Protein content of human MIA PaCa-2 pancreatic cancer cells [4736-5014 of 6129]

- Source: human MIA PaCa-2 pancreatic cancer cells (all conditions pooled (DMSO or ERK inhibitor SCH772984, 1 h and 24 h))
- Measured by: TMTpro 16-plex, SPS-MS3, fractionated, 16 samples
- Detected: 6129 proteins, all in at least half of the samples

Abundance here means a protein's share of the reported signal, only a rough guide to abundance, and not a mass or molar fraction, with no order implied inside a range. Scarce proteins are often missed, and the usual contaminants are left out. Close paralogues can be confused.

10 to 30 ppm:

| Symbol | Protein id |
| --- | --- |
| AP5Z1 | O43299 |
| BNIP1 | Q12981 |
| BORCS6 | Q96GS4 |
| C2CD2 | Q9Y426 |
| CHDH | Q8NE62 |
| FMC1 | Q96HJ9 |
| FMNL1 | O95466 |
| ICE1 | Q9Y2F5 |
| KANSL1 | Q7Z3B3 |
| KCTD18 | Q6PI47 |
| KIF18A | Q8NI77 |
| METTL17 | Q9H7H0 |
| MLF1 | P58340 |
| MYO19 | Q96H55 |
| NEU1 | Q99519 |
| NFX1 | Q12986 |
| NKIRAS1 | Q9NYS0 |
| ORMDL3 | Q8N138 |
| PJA2 | O43164 |
| PTPN9 | P43378 |
| RAF1 | P04049 |
| RETREG3 | Q86VR2 |
| TNFRSF1A | P19438 |
| TOP3A | Q13472 |
| ZFC3H1 | O60293 |
| ZNF581 | Q9P0T4 |
| ZNF706 | Q9Y5V0 |

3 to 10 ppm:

| Gene name | Accession |
| --- | --- |
| ACTR3B | Q9P1U1 |
| ACTR6 | Q9GZN1 |
| ACYP2 | P14621 |
| ADARB1 | P78563 |
| ADO | Q96SZ5 |
| AFG2B | Q9BVQ7 |
| AFMID | Q63HM1 |
| AGAP1 | Q9UPQ3 |
| AKR1D1 | P51857 |
| AKTIP | Q9H8T0 |
| ALS2 | Q96Q42 |
| AMD1 | P17707 |
| ANO10 | Q9NW15 |
| APBB1 | O00213 |
| ARB2A | Q8WUF8 |
| ARHGEF6 | Q15052 |
| ARPIN | Q7Z6K5 |
| ARRB2 | P32121 |
| ASH1L | Q9NR48 |
| ASRGL1 | Q7L266 |
| ATN1 | P54259 |
| ATP6V1G1 | O75348 |
| BCOR | Q6W2J9 |
| BNIP2 | Q12982 |
| BORCS7 | Q96B45 |
| BTBD2 | Q9BX70 |
| C1orf52 | Q8N6N3 |
| CADM2 | Q8N3J6 |
| CAMKK2 | Q96RR4 |
| CAMLG | P49069 |
| CARD19 | Q96LW7 |
| CASP8AP2 | Q9UKL3 |
| CD99L2 | Q8TCZ2 |
| CDC37L1 | Q7L3B6 |
| CDK17 | Q00537 |
| CDKN2AIPNL | Q96HQ2 |
| CENPK | Q9BS16 |
| CEP112 | Q8N8E3 |
| CEP350 | Q5VT06 |
| CHRAC1 | Q9NRG0 |
| CHST14 | Q8NCH0 |
| CIAO3 | Q9H6Q4 |
| CLEC16A | Q2KHT3 |
| CMC1 | Q7Z7K0 |
| COMMD4 | Q9H0A8 |
| COMMD5 | Q9GZQ3 |
| COMMD7 | Q86VX2 |
| COQ3 | Q9NZJ6 |
| CRIM1 | Q9NZV1 |
| CRISPLD2 | Q9H0B8 |
| CRTC2 | Q53ET0 |
| CRYBG3 | Q68DQ2 |
| CTBS | Q01459 |
| CTF1 | Q16619 |
| CTIF | O43310 |
| CYBC1 | Q9BQA9 |
| DAXX | Q9UER7 |
| DES | P17661 |
| DHRS1 | Q96LJ7 |
| DHX32 | Q7L7V1 |
| DOK1 | Q99704 |
| DPH7 | Q9BTV6 |
| DVL2 | O14641 |
| E2F4 | Q16254 |
| EI24 | O14681 |
| EIF1B | O60739 |
| ELAC1 | Q9H777 |
| EMC10 | Q5UCC4 |
| EPN2 | O95208 |
| EREG | O14944 |
| ESPL1 | Q14674 |
| FADD | Q13158 |
| FAM8A1 | Q9UBU6 |
| FANCL | Q9NW38 |
| FBXO38 | Q6PIJ6 |
| FEM1B | Q9UK73 |
| FERRY3 | Q9NQ89 |
| GAB1 | Q13480 |
| GDAP2 | Q9NXN4 |
| GEMIN6 | Q8WXD5 |
| GNPDA2 | Q8TDQ7 |
| GON4L | Q3T8J9 |
| GPBP1 | Q86WP2 |
| GTPBP3 | Q969Y2 |
| GTSE1 | Q9NYZ3 |
| HASPIN | Q8TF76 |
| HAX1 | O00165 |
| HDGFL3 | Q9Y3E1 |
| HEXD | Q8WVB3 |
| HMGXB4 | Q9UGU5 |
| HOXB9 | P17482 |
| HSCB | Q8IWL3 |
| HTRA1 | Q92743 |
| HYCC1 | Q9BYI3 |
| ID1 | P41134 |
| IFT172 | Q9UG01 |
| IGFBP6 | P24592 |
| IP6K1 | Q92551 |
| IQSEC1 | Q6DN90 |
| JUNB | P17275 |
| KBTBD4 | Q9NVX7 |
| KBTBD6 | Q86V97 |
| KCTD3 | Q9Y597 |
| KDELR1/KDELR2 | P24390 |
| KDM2B | Q8NHM5 |
| KDM5A | P29375 |
| KIRREL1 | Q96J84 |
| KLHL11 | Q9NVR0 |
| L3MBTL3 | Q96JM7 |
| LIG4 | P49917 |
| LIN54 | Q6MZP7 |
| LONRF2 | Q1L5Z9 |
| MACIR | Q96GV9 |
| MAN1A2 | O60476 |
| MAP1A | P78559 |
| MCUB | Q9NWR8 |
| MEA1 | Q16626 |
| MEAF6 | Q9HAF1 |
| MED6 | O75586 |
| METTL5 | Q9NRN9 |
| MFSD10 | Q14728 |
| MIEN1 | Q9BRT3 |
| MLPH | Q9BV36 |
| MMGT1 | Q8N4V1 |
| MRPL55 | Q7Z7F7 |
| MSL1 | Q68DK7 |
| MT-CO1 | P00395 |
| MTMR14 | Q8NCE2 |
| MTRF1L | Q9UGC7 |
| MTX3 | Q5HYI7 |
| NAB2 | Q15742 |
| NBEAL2 | Q6ZNJ1 |
| NCOA2 | Q15596 |
| NDUFA6 | P56556 |
| NDUFB8 | O95169 |
| NDUFV3 | P56181 |
| NEIL2 | Q969S2 |
| NEMP1 | O14524 |
| NEURL4 | Q96JN8 |
| NFATC3 | Q12968 |
| NFKBIB | Q15653 |
| NFYB | P25208 |
| NME4 | O00746 |
| NME7 | Q9Y5B8 |
| NOA1 | Q8NC60 |
| NOL3 | O60936 |
| NSMCE2 | Q96MF7 |
| NSMCE4A | Q9NXX6 |
| NTN4 | Q9HB63 |
| ODF2 | Q5BJF6 |
| OGDHL | Q9ULD0 |
| OSBPL2 | Q9H1P3 |
| PABIR1 | Q96E09 |
| PACSIN1 | Q9BY11 |
| PBX2 | P40425 |
| PEX1 | O43933 |
| PGGT1B | P53609 |
| PHACTR4 | Q8IZ21 |
| PHF2 | O75151 |
| PHKG2 | P15735 |
| PI4K2B | Q8TCG2 |
| PIAS4 | Q8N2W9 |
| PIEZO1 | Q92508 |
| PIMREG | Q9BSJ6 |
| PITPNM1 | O00562 |
| PLEKHH2 | Q8IVE3 |
| PLXNB1 | O43157 |
| PMM1 | Q92871 |
| POLG2 | Q9UHN1 |
| POLR1D | P0DPB6 |
| POLR2D | O15514 |
| POSTN | Q15063 |
| PPP1R11 | O60927 |
| PPP4R3B | Q5MIZ7 |
| PRMT7 | Q9NVM4 |
| PRMT9 | Q6P2P2 |
| PRUNE1 | Q86TP1 |
| PSTPIP2 | Q9H939 |
| PTPMT1 | Q8WUK0 |
| RAD18 | Q9NS91 |
| RBFOX2/RBFOX1/RBFOX3 | O43251 |
| RBL1 | P28749 |
| RBMS1 | P29558 |
| RC3H1 | Q5TC82 |
| RECQL4 | O94761 |
| RFWD3 | Q6PCD5 |
| RHOB | P62745 |
| RNF138 | Q8WVD3 |
| RPP25L | Q8N5L8 |
| RRM2B | Q7LG56 |
| RTL8A | Q9BWD3 |
| SAPCD2 | Q86UD0 |
| SEC14L1 | Q92503 |
| SELENOO | Q9BVL4 |
| SENP2 | Q9HC62 |
| SERGEF | Q9UGK8 |
| SFXN5 | Q8TD22 |
| SINHCAF | Q9NP50 |
| SIRPA | P78324 |
| SIRT6 | Q8N6T7 |
| SKIL | P12757 |
| SLBP | Q14493 |
| SLC12A9 | Q9BXP2 |
| SNX7 | Q9UNH6 |
| SOCS6 | O14544 |
| SOWAHC | Q53LP3 |
| STX17 | P56962 |
| STXBP4 | Q6ZWJ1 |
| SUPT4H1 | P63272 |
| TADA1 | Q96BN2 |
| TBC1D25 | Q3MII6 |
| TBCEL | Q5QJ74 |
| TDP2 | O95551 |
| TDRD7 | Q8NHU6 |
| TEAD3 | Q99594 |
| TFE3 | P19532 |
| THAP12 | O43422 |
| THBS3 | P49746 |
| TIMM29 | Q9BSF4 |
| TIMP2 | P16035 |
| TIPIN | Q9BVW5 |
| TMEM126B | Q8IUX1 |
| TMEM192 | Q8IY95 |
| TMEM231 | Q9H6L2 |
| TMEM237 | Q96Q45 |
| TNIP1 | Q15025 |
| TRAPPC10 | P48553 |
| TRIM22 | Q8IYM9 |
| TRNAU1AP | Q9NX07 |
| TTC13 | Q8NBP0 |
| TTC5 | Q8N0Z6 |
| TTF1 | Q15361 |
| TUBAL3 | A6NHL2 |
| TVP23B/TVP23C | Q9NYZ1 |
| UBP1 | Q9NZI7 |
| UBTD1 | Q9HAC8 |
| ULBP2/RAET1L/RAET1G | Q9BZM5 |
| USF2 | Q15853 |
| VAMP2 | P63027 |
| VPS54 | Q9P1Q0 |
| VTI1A | Q96AJ9 |
| WBP2 | Q969T9 |
| WDR54 | Q9H977 |
| YJU2 | Q9BW85 |
| ZBTB21 | Q9ULJ3 |
| ZCRB1 | Q8TBF4 |
| ZDHHC5 | Q9C0B5 |
| ZFP91 | Q96JP5 |
| ZFYVE21 | Q9BQ24 |
| ZFYVE26 | Q68DK2 |
| ZNF143 | P52747 |
| ZNF644 | Q9H582 |